Title: Proteome of GFP-negative cells sorted from mouse cortex after sham surgery (GAD67-GFP line) (1 to 357 of 4653)

Juvenile GAD67-GFP knock-in mice, in which GABAergic interneurons carry green fluorescent protein, received a sham operation instead of a controlled cortical impact. Three days later, cells from the cortical hemisphere opposite the operated side were dissociated and sorted by flow cytometry. This sample holds the GFP-negative cells, meaning every cortical cell type other than GABAergic interneurons that survived sorting.

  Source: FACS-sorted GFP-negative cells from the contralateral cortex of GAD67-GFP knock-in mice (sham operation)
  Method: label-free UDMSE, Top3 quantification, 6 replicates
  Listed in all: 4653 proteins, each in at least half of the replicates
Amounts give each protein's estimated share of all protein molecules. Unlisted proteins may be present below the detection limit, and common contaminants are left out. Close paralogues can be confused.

  Ckb Creatine kinase B-type: 3900 ppm
  Tuba1b Tubulin alpha-1B chain: 3500 ppm
  Glud1 Glutamate dehydrogenase 1, mitochondrial: 3000 ppm
  Cfl1 Cofilin-1: 2800 ppm
  Glul Glutamine synthetase: 2800 ppm
  Ppia Peptidyl-prolyl cis-trans isomerase A: 2800 ppm
  Rps27a Ubiquitin-ribosomal protein eS31 fusion protein: 2800 ppm
  Lmnb1 Lamin-B1: 2700 ppm
  Aldoc Fructose-bisphosphate aldolase C: 2600 ppm
  Dpysl2 Dihydropyrimidinase-related protein 2: 2600 ppm
  Hnrnpa3 Heterogeneous nuclear ribonucleoprotein A3: 2500 ppm
  Ywhae 14-3-3 protein epsilon: 2500 ppm
  Ywhaz 14-3-3 protein zeta/delta: 2500 ppm
  Actg1 Actin, cytoplasmic 2: 2400 ppm
  Atp5f1a ATP synthase F(1) complex subunit alpha, mitochondrial: 2300 ppm
  Hnrnpa2b1 Heterogeneous nuclear ribonucleoproteins A2/B1: 2300 ppm
  H1-5 Histone H1.5: 2300 ppm
  Map2 Microtubule-associated protein 2: 2200 ppm
  Eno1 Alpha-enolase: 2100 ppm
  Hnrnpu Heterogeneous nuclear ribonucleoprotein U: 2100 ppm
  Eef1a1 Elongation factor 1-alpha 1: 2100 ppm
  Hnrnpk Heterogeneous nuclear ribonucleoprotein K: 2100 ppm
  Atp5f1b ATP synthase F(1) complex catalytic subunit beta, mitochondrial: 2000 ppm
  Hnrnpd Heterogeneous nuclear ribonucleoprotein D0: 2000 ppm
  H2ax Histone H2AX: 2000 ppm
  Slc1a2 Excitatory amino acid transporter 2: 2000 ppm
  Ctsd Cathepsin D: 1900 ppm
  Hsp90ab1 Heat shock protein HSP 90-beta: 1800 ppm
  Pfn1 Profilin-1: 1800 ppm
  Fabp7 Fatty acid-binding protein, brain: 1800 ppm
  Arhgdia Rho GDP-dissociation inhibitor 1: 1700 ppm
  Ywhaq 14-3-3 protein theta: 1700 ppm
  Ncl Nucleolin: 1700 ppm
  Tmsb4x Thymosin beta-4: 1700 ppm
  H1-0 Histone H1.0: 1700 ppm
  Vdac1 Non-selective voltage-gated ion channel VDAC1: 1700 ppm
  Hspa5 Endoplasmic reticulum chaperone BiP: 1700 ppm
  Hnrnpa1 Heterogeneous nuclear ribonucleoprotein A1: 1700 ppm
  H4c1 Histone H4: 1700 ppm
  Tubb5 Tubulin beta-5 chain: 1700 ppm
  Ldhb L-lactate dehydrogenase B chain: 1600 ppm
  Aco2 Aconitate hydratase, mitochondrial: 1600 ppm
  Tppp Tubulin polymerization-promoting protein: 1600 ppm
  Calr Calreticulin: 1600 ppm
  Mdh2 Malate dehydrogenase, mitochondrial: 1600 ppm
  Cnp 2',3'-cyclic-nucleotide 3'-phosphodiesterase: 1600 ppm
  Anxa3 Annexin A3: 1600 ppm
  Gapdh Glyceraldehyde-3-phosphate dehydrogenase: 1600 ppm
  Atp1a2 Sodium/potassium-transporting ATPase subunit alpha-2: 1600 ppm
  Pkm Pyruvate kinase PKM: 1600 ppm
  H3c1 Histone H3.1: 1500 ppm
  Usp8 Ubiquitin carboxyl-terminal hydrolase 8: 1500 ppm
  H1-2 Histone H1.2: 1500 ppm
  Hmgb1 High mobility group protein B1: 1500 ppm
  Hba Hemoglobin subunit alpha: 1500 ppm
  Vdac2 Non-selective voltage-gated ion channel VDAC2: 1500 ppm
  Plec Plectin: 1500 ppm
  Loxhd1 Lipoxygenase homology domain-containing protein 1: 1500 ppm
  H1-1 Histone H1.1: 1500 ppm
  Sfpq Splicing factor, proline- and glutamine-rich: 1500 ppm
  Dbi Acyl-CoA-binding protein: 1500 ppm
  Taldo1 Transaldolase: 1500 ppm
  Ephb2 Ephrin type-B receptor 2: 1500 ppm
  Pdia3 Protein disulfide-isomerase A3: 1500 ppm
  Hsp90b1 Endoplasmin: 1500 ppm
  Insr Insulin receptor: 1500 ppm
  Actb Actin, cytoplasmic 1: 1500 ppm
  Hnrnpc Heterogeneous nuclear ribonucleoproteins C1/C2: 1400 ppm
  Trank1 TPR and ankyrin repeat-containing protein 1: 1400 ppm
  Tkt Transketolase: 1400 ppm
  H3c2 Histone H3.2: 1400 ppm
  Prdx1 Peroxiredoxin-1: 1400 ppm
  Vcp Transitional endoplasmic reticulum ATPase: 1400 ppm
  Cltc Clathrin heavy chain 1: 1400 ppm
  H2bc14 Histone H2B type 1-M: 1400 ppm
  Gmfb Glia maturation factor beta: 1400 ppm
  Acot2 Acyl-coenzyme A thioesterase 2, mitochondrial: 1400 ppm
  Mug1 Murinoglobulin-1: 1400 ppm
  Hspa8 Heat shock cognate 71 kDa protein: 1400 ppm
  Ptma Prothymosin alpha: 1300 ppm
  Macroh2a1 Core histone macro-H2A.1: 1300 ppm
  Srsf1 Serine/arginine-rich splicing factor 1: 1300 ppm
  Rbm14 RNA-binding protein 14: 1300 ppm
  Canx Calnexin: 1300 ppm
  Set Protein SET: 1300 ppm
  Ywhab 14-3-3 protein beta/alpha: 1300 ppm
  Hspd1 60 kDa heat shock protein, mitochondrial: 1300 ppm
  Slf2 SMC5-SMC6 complex localization factor protein 2: 1300 ppm
  Hnrnpm Heterogeneous nuclear ribonucleoprotein M: 1300 ppm
  Hnrnpab Heterogeneous nuclear ribonucleoprotein A/B: 1300 ppm
  H1-4 Histone H1.4: 1300 ppm
  Gdi2 Rab GDP dissociation inhibitor beta: 1300 ppm
  Tubb4a Tubulin beta-4A chain: 1200 ppm
  Slc25a5 ADP/ATP translocase 2: 1200 ppm
  Ywhah 14-3-3 protein eta: 1200 ppm
  Eef2 Elongation factor 2: 1200 ppm
  Ndrg2 Protein NDRG2: 1200 ppm
  Pgk1 Phosphoglycerate kinase 1: 1200 ppm
  Cs Citrate synthase, mitochondrial: 1200 ppm
  Myh9 Myosin-9: 1200 ppm
  Marcks Myristoylated alanine-rich C-kinase substrate: 1200 ppm
  Tardbp TAR DNA-binding protein 43: 1200 ppm
  Ran GTP-binding nuclear protein Ran: 1200 ppm
  Anp32a Acidic leucine-rich nuclear phosphoprotein 32 family member A: 1200 ppm
  Hnrnpl Heterogeneous nuclear ribonucleoprotein L: 1200 ppm
  Acta2 Actin, aortic smooth muscle: 1200 ppm
  Ptms Parathymosin: 1100 ppm
  Phgdh D-3-phosphoglycerate dehydrogenase: 1100 ppm
  Cox4i1 Cytochrome c oxidase subunit 4 isoform 1, mitochondrial: 1100 ppm
  Hsp90aa1 Heat shock protein HSP 90-alpha: 1100 ppm
  Slc2a1 Solute carrier family 2, facilitated glucose transporter member 1: 1100 ppm
  Aldoa Fructose-bisphosphate aldolase A: 1100 ppm
  Tpm3 Tropomyosin alpha-3 chain: 1100 ppm
  Rps3 Small ribosomal subunit protein uS3: 1100 ppm
  Msn Moesin: 1100 ppm
  Dst Dystonin: 1100 ppm
  Psap Prosaposin: 1100 ppm
  Tubb2b Tubulin beta-2B chain: 1100 ppm
  Cbx3 Chromobox protein homolog 3: 1100 ppm
  Cap1 Adenylyl cyclase-associated protein 1: 1100 ppm
  Arap2 Arf-GAP with Rho-GAP domain, ANK repeat and PH domain-containing protein 2: 1100 ppm
  Ywhag 14-3-3 protein gamma: 1100 ppm
  Kifbp KIF-binding protein: 1100 ppm
  Dpysl5 Dihydropyrimidinase-related protein 5: 1100 ppm
  Atp5pd ATP synthase peripheral stalk subunit d, mitochondrial: 1100 ppm
  Prep Prolyl endopeptidase: 1100 ppm
  Atg2b Autophagy-related protein 2 homolog B: 1100 ppm
  Ndufv2 NADH dehydrogenase [ubiquinone] flavoprotein 2, mitochondrial: 1100 ppm
  Hnrnpf Heterogeneous nuclear ribonucleoprotein F: 1100 ppm
  Mdh1 Malate dehydrogenase, cytoplasmic: 1100 ppm
  Gstm1 Glutathione S-transferase Mu 1: 1100 ppm
  Coro1a Coronin-1A: 1100 ppm
  Hnrnpdl Heterogeneous nuclear ribonucleoprotein D-like: 1100 ppm
  Plcb1 1-phosphatidylinositol 4,5-bisphosphate phosphodiesterase beta-1: 1100 ppm
  Zdbf2 DBF4-type zinc finger-containing protein 2 homolog: 1000 ppm
  Cmya5 Cardiomyopathy-associated protein 5: 1000 ppm
  Rps28 Small ribosomal subunit protein eS28: 1000 ppm
  Nono Non-POU domain-containing octamer-binding protein: 1000 ppm
  Srsf2 Serine/arginine-rich splicing factor 2: 1000 ppm
  P4hb Protein disulfide-isomerase: 1000 ppm
  Hadha Trifunctional enzyme subunit alpha, mitochondrial: 1000 ppm
  Zc3h12c Probable ribonuclease ZC3H12C: 1000 ppm
  Ablim1 Actin-binding LIM protein 1: 1000 ppm
  Hmgb2 High mobility group protein B2: 1000 ppm
  Npm1 Nucleophosmin: 1000 ppm
  Hp1bp3 Heterochromatin protein 1-binding protein 3: 1000 ppm
  Syne1 Nesprin-1: 1000 ppm
  Tenm4 Teneurin-4: 990 ppm
  Ldha L-lactate dehydrogenase A chain: 990 ppm
  Myo7a Unconventional myosin-VIIa: 990 ppm
  Znf804a Zinc finger protein 804A: 980 ppm
  Pgam1 Phosphoglycerate mutase 1: 980 ppm
  Abat 4-aminobutyrate aminotransferase, mitochondrial: 970 ppm
  Gnai2 Guanine nucleotide-binding protein G(i) subunit alpha-2: 970 ppm
  Tpi1 Triosephosphate isomerase: 970 ppm
  Akap9 A-kinase anchor protein 9: 970 ppm
  Patj InaD-like protein: 960 ppm
  Tie1 Tyrosine-protein kinase receptor Tie-1: 960 ppm
  Dock9 Dedicator of cytokinesis protein 9: 960 ppm
  Nf1 Neurofibromin: 950 ppm
  Cacna1a Voltage-dependent P/Q-type calcium channel subunit alpha-1A: 950 ppm
  Smg5 Nonsense-mediated mRNA decay factor SMG5: 950 ppm
  Dync2h1 Cytoplasmic dynein 2 heavy chain 1: 940 ppm, seen in 3 of 6
  Rgs10 Regulator of G-protein signaling 10: 940 ppm
  Rcn2 Reticulocalbin-2: 940 ppm
  Kctd12 BTB/POZ domain-containing protein KCTD12: 940 ppm
  Rasa3 Ras GTPase-activating protein 3: 940 ppm
  Prdx6 Peroxiredoxin-6: 940 ppm
  Syne3 Nesprin-3: 940 ppm
  Ddx5 Probable ATP-dependent RNA helicase DDX5: 940 ppm
  Rpsa Small ribosomal subunit protein uS2: 930 ppm
  Lrrk1 Leucine-rich repeat serine/threonine-protein kinase 1: 930 ppm
  Fus RNA-binding protein FUS: 930 ppm
  Ndufa4 Cytochrome c oxidase subunit NDUFA4: 920 ppm
  Celsr3 Cadherin EGF LAG seven-pass G-type receptor 3: 920 ppm
  Got2 Aspartate aminotransferase, mitochondrial: 920 ppm
  Acadl Long-chain specific acyl-CoA dehydrogenase, mitochondrial: 920 ppm
  Dstn Destrin: 910 ppm
  Idh2 Isocitrate dehydrogenase [NADP], mitochondrial: 910 ppm
  Ninl Ninein-like protein: 910 ppm
  Slc1a3 Excitatory amino acid transporter 1: 910 ppm
  Birc6 Dual E2 ubiquitin-conjugating enzyme/E3 ubiquitin-protein ligase BIRC6: 900 ppm
  Pcnt Pericentrin: 900 ppm
  Aldh2 Aldehyde dehydrogenase, mitochondrial: 900 ppm
  Hnrnph1 Heterogeneous nuclear ribonucleoprotein H: 900 ppm
  Slc25a4 ADP/ATP translocase 1: 900 ppm
  H2az2 Histone H2A.V: 900 ppm
  Eps8l2 Epidermal growth factor receptor kinase substrate 8-like protein 2: 900 ppm
  Srsf3 Serine/arginine-rich splicing factor 3: 890 ppm
  Gnb2 Guanine nucleotide-binding protein G(I)/G(S)/G(T) subunit beta-2: 890 ppm
  Dynll1 Dynein light chain 1, cytoplasmic: 890 ppm
  Hnrnpul2 Heterogeneous nuclear ribonucleoprotein U-like protein 2: 880 ppm
  Csrp1 Cysteine and glycine-rich protein 1: 870 ppm
  Ddx39b Spliceosome RNA helicase Ddx39b: 870 ppm
  Msh2 DNA mismatch repair protein Msh2: 870 ppm
  Csk Tyrosine-protein kinase CSK: 870 ppm
  Sptan1 Spectrin alpha chain, non-erythrocytic 1: 870 ppm
  Card9 Caspase recruitment domain-containing protein 9: 860 ppm
  Rps27 Small ribosomal subunit protein eS27: 850 ppm
  Rpl14 Large ribosomal subunit protein eL14: 850 ppm
  Gpi Glucose-6-phosphate isomerase: 850 ppm
  Prdx2 Peroxiredoxin-2: 850 ppm
  Rplp0 Large ribosomal subunit protein uL10: 850 ppm
  Rps17 Small ribosomal subunit protein eS17: 850 ppm
  Exoc7 Exocyst complex component 7: 840 ppm, seen in 5 of 6
  Rbmxl1 RNA binding motif protein, X-linked-like-1: 840 ppm
  Rack1 Small ribosomal subunit protein RACK1: 840 ppm
  Mbp Myelin basic protein: 840 ppm
  Uqcrc2 Cytochrome b-c1 complex subunit 2, mitochondrial: 840 ppm
  Ppib Peptidyl-prolyl cis-trans isomerase B: 830 ppm
  Syncrip Heterogeneous nuclear ribonucleoprotein Q: 830 ppm
  Tra2b Transformer-2 protein homolog beta: 830 ppm
  Park7 Parkinson disease protein 7 homolog: 830 ppm
  Arhgdib Rho GDP-dissociation inhibitor 2: 830 ppm
  Rpl7a Large ribosomal subunit protein eL8: 830 ppm
  Dhx9 ATP-dependent RNA helicase A: 830 ppm
  Crybb1 Beta-crystallin B1: 820 ppm
  Lmnb2 Lamin-B2: 810 ppm
  Tf Serotransferrin: 810 ppm
  Hadhb Trifunctional enzyme subunit beta, mitochondrial: 810 ppm
  Cotl1 Coactosin-like protein: 810 ppm
  Rpl23a Large ribosomal subunit protein uL23: 810 ppm
  Rps6 Small ribosomal subunit protein eS6: 810 ppm
  Rbbp9 Serine hydrolase RBBP9: 800 ppm
  Bsg Basigin: 800 ppm
  Matr3 Matrin-3: 800 ppm
  Septin7 Septin-7: 780 ppm
  Qki KH domain-containing RNA-binding protein QKI: 780 ppm
  Galnt5 Polypeptide N-acetylgalactosaminyltransferase 5: 780 ppm
  Gnas Guanine nucleotide-binding protein G(s) subunit alpha isoforms XLas: 780 ppm
  Myef2 Myelin expression factor 2: 780 ppm
  Nudt21 Cleavage and polyadenylation specificity factor subunit 5: 780 ppm
  Gstm5 Glutathione S-transferase Mu 5: 770 ppm
  Prdx5 Peroxiredoxin-5, mitochondrial: 770 ppm
  Lmna Prelamin-A/C: 770 ppm
  Idh1 Isocitrate dehydrogenase [NADP] cytoplasmic: 770 ppm
  Uqcrc1 Cytochrome b-c1 complex subunit 1, mitochondrial: 770 ppm
  Hnrnpa0 Heterogeneous nuclear ribonucleoprotein A0: 770 ppm
  Rpl13 Large ribosomal subunit protein eL13: 770 ppm
  Ndufv1 NADH dehydrogenase [ubiquinone] flavoprotein 1, mitochondrial: 770 ppm
  Stip1 Stress-induced-phosphoprotein 1: 770 ppm
  Myl6 Myosin light polypeptide 6: 760 ppm
  Hnrnph2 Heterogeneous nuclear ribonucleoprotein H2: 760 ppm
  Qdpr Dihydropteridine reductase: 760 ppm
  Srsf7 Serine/arginine-rich splicing factor 7: 760 ppm
  Epb41l2 Band 4.1-like protein 2: 760 ppm
  Nlrp6 NACHT, LRR and PYD domains-containing protein 6: 760 ppm
  H2bc26 Histone H2B type 3-B: 750 ppm
  Itpr1 Inositol 1,4,5-trisphosphate-gated calcium channel ITPR1: 750 ppm
  Ahctf1 Protein ELYS: 750 ppm
  Ehbp1 EH domain-binding protein 1: 750 ppm
  Arhgap12 Rho GTPase-activating protein 12: 750 ppm
  Atp2a2 Sarcoplasmic/endoplasmic reticulum calcium ATPase 2: 750 ppm
  Cycs Cytochrome c, somatic: 750 ppm
  Sart1 U4/U6.U5 tri-snRNP-associated protein 1: 750 ppm
  Capzb F-actin-capping protein subunit beta: 750 ppm
  St13 Hsc70-interacting protein: 740 ppm
  Slc25a3 Solute carrier family 25 member 3: 740 ppm
  Ewsr1 RNA-binding protein EWS: 740 ppm
  Srgap2 SLIT-ROBO Rho GTPase-activating protein 2: 740 ppm
  Arid4b AT-rich interactive domain-containing protein 4B: 740 ppm
  Rpl4 Large ribosomal subunit protein uL4: 740 ppm
  Rrbp1 Ribosome-binding protein 1: 740 ppm
  Rpl3 Large ribosomal subunit protein uL3: 740 ppm
  Sptbn1 Spectrin beta chain, non-erythrocytic 1: 730 ppm
  Gstp1 Glutathione S-transferase P 1: 730 ppm
  Ctsb Cathepsin B: 730 ppm
  Rps8 Small ribosomal subunit protein eS8: 730 ppm
  Ybx1 Y-box-binding protein 1: 730 ppm
  Rps3a Small ribosomal subunit protein eS1: 730 ppm
  Cox6b1 Cytochrome c oxidase subunit 6B1: 730 ppm
  Sh3bgrl3 SH3 domain-binding glutamic acid-rich-like protein 3: 730 ppm
  Rps25 Small ribosomal subunit protein eS25: 720 ppm
  Rps19 Small ribosomal subunit protein eS19: 720 ppm
  Gatm Glycine amidinotransferase, mitochondrial: 710 ppm
  Mprip Myosin phosphatase Rho-interacting protein: 710 ppm
  Luc7l2 Putative RNA-binding protein Luc7-like 2: 710 ppm
  Plrg1 Pleiotropic regulator 1: 710 ppm
  Uqcrfs1 Cytochrome b-c1 complex subunit Rieske, mitochondrial: 710 ppm
  Rpl17 Large ribosomal subunit protein uL22: 710 ppm
  Alyref THO complex subunit 4: 700 ppm
  Vim Vimentin: 700 ppm
  Pcbp1 Poly(rC)-binding protein 1: 700 ppm
  Rpl11 Large ribosomal subunit protein uL5: 700 ppm
  Ube3a Ubiquitin-protein ligase E3A: 700 ppm
  Prag1 Inactive tyrosine-protein kinase PRAG1: 700 ppm
  Map3k1 Mitogen-activated protein kinase kinase kinase 1: 700 ppm
  Peak1 Inactive tyrosine-protein kinase PEAK1: 700 ppm
  Pdia6 Protein disulfide-isomerase A6: 700 ppm
  Yeats2 YEATS domain-containing protein 2: 690 ppm
  Hdgf Hepatoma-derived growth factor: 690 ppm
  Elavl1 ELAV-like protein 1: 680 ppm
  Gnl3 Guanine nucleotide-binding protein-like 3: 680 ppm
  Ddah1 N(G),N(G)-dimethylarginine dimethylaminohydrolase 1: 680 ppm
  Drap1 Dr1-associated corepressor: 680 ppm
  Hspe1 10 kDa heat shock protein, mitochondrial: 670 ppm
  Ubr4 E3 ubiquitin-protein ligase UBR4: 670 ppm
  Smc1a Structural maintenance of chromosomes protein 1A: 670 ppm
  Zeb2 Zinc finger E-box-binding homeobox 2: 670 ppm
  Sub1 Activated RNA polymerase II transcriptional coactivator p15: 670 ppm
  Rbbp4 Histone-binding protein RBBP4: 670 ppm
  Eef1b Elongation factor 1-beta: 670 ppm
  Cbx1 Chromobox protein homolog 1: 670 ppm
  Map4 Microtubule-associated protein 4: 670 ppm
  Grin3b Glutamate receptor ionotropic, NMDA 3B: 670 ppm
  Ssb Lupus La protein homolog: 670 ppm
  Tcerg1 Transcription elongation regulator 1: 670 ppm
  Serpinb13 Serpin B13: 670 ppm
  Eef1g Elongation factor 1-gamma: 670 ppm
  Actn1 Alpha-actinin-1: 660 ppm
  Tubb4b Tubulin beta-4B chain: 660 ppm
  Dnah3 Dynein axonemal heavy chain 3: 660 ppm
  Kalrn Kalirin: 660 ppm
  Dld Dihydrolipoyl dehydrogenase, mitochondrial: 660 ppm
  Pnp Purine nucleoside phosphorylase: 660 ppm
  Skp1 S-phase kinase-associated protein 1: 660 ppm
  Apex1 DNA repair nuclease/redox regulator APEX1: 660 ppm
  Fabp5 Fatty acid-binding protein 5: 650 ppm
  Rpl18 Large ribosomal subunit protein eL18: 650 ppm
  Cyb5b Cytochrome b5 type B: 650 ppm
  Uba1 Ubiquitin-like modifier-activating enzyme 1: 650 ppm
  Vapb Vesicle-associated membrane protein-associated protein B: 650 ppm
  Pebp1 Phosphatidylethanolamine-binding protein 1: 650 ppm
  Atp5po ATP synthase peripheral stalk subunit OSCP, mitochondrial: 650 ppm
  Syt1 Synaptotagmin-1: 640 ppm
  Rpl27a Large ribosomal subunit protein uL15: 640 ppm
  Pkn1 Serine/threonine-protein kinase N1: 640 ppm
  Eif4h Eukaryotic translation initiation factor 4H: 640 ppm
  Anp32b Acidic leucine-rich nuclear phosphoprotein 32 family member B: 630 ppm
  Uqcrb Cytochrome b-c1 complex subunit 7: 630 ppm
  Ddx17 Probable ATP-dependent RNA helicase DDX17: 630 ppm
  Lcp1 Plastin-2: 630 ppm
  Sod1 Superoxide dismutase [Cu-Zn]: 630 ppm
  Pde11a Dual 3',5'-cyclic-AMP and -GMP phosphodiesterase 11A: 630 ppm, seen in 5 of 6
  Efhd2 EF-hand domain-containing protein D2: 630 ppm
  Fsip2 Fibrous sheath-interacting protein 2: 630 ppm
  Psmc3 26S proteasome regulatory subunit 6A: 630 ppm
  Pura Transcriptional activator protein Pur-alpha: 630 ppm
  Rpn1 Dolichyl-diphosphooligosaccharide--protein glycosyltransferase subunit 1: 630 ppm
  H1-3 Histone H1.3: 620 ppm
  Calu Calumenin: 620 ppm
  Ralbp1 RalA-binding protein 1: 620 ppm
  Rab14 Ras-related protein Rab-14: 620 ppm
  Fkbp1a Peptidyl-prolyl cis-trans isomerase FKBP1A: 620 ppm
  Ssbp1 Single-stranded DNA-binding protein, mitochondrial: 620 ppm
  Agk Acylglycerol kinase, mitochondrial: 620 ppm
  Hnrnpul1 Heterogeneous nuclear ribonucleoprotein U-like protein 1: 610 ppm
  Aif1 Allograft inflammatory factor 1: 610 ppm
  Zfhx3 Zinc finger homeobox protein 3: 610 ppm
  Pygb Glycogen phosphorylase, brain form: 610 ppm
  Ppp2r1a Serine/threonine-protein phosphatase 2A 65 kDa regulatory subunit A alpha isoform: 610 ppm
  Kcnt1 Potassium channel subfamily T member 1: 610 ppm, seen in 5 of 6
  Serbp1 SERPINE1 mRNA-binding protein 1: 610 ppm
  Tmed10 Transmembrane emp24 domain-containing protein 10: 610 ppm
  Fscn1 Fascin: 610 ppm
  Idh3a Isocitrate dehydrogenase [NAD] subunit alpha, mitochondrial: 600 ppm
  Plxna1 Plexin-A1: 600 ppm

Astrocyte proteins such as glutamine synthetase, the glutamate transporter Slc1a2, aldolase C, brain fatty acid-binding protein and glutamate dehydrogenase rank near the top, alongside creatine kinase B and cytoskeletal proteins. The fraction is a mixture of glia, vascular, immune and non-GABAergic neural cells.